Mycobacterium tuberculosis guaA, GMP synthase [glutamine-hydrolyzing]

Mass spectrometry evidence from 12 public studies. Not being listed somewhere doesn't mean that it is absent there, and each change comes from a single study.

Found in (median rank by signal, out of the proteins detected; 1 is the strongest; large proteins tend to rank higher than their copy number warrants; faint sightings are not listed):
- cultured cells — no. 410 of 2000 (11 studies, middle half 280 to 490)

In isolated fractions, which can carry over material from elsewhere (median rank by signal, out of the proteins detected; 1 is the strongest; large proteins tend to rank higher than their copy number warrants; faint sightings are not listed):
- cultured cells, culture medium — no. 230 of 780 (1 study)

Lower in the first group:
- culture filtrate of Mycobacterium tuberculosis clinical isolate S169 cultures; acid stress pH 4.5 vs pH 6.5: 3.5x (n=3)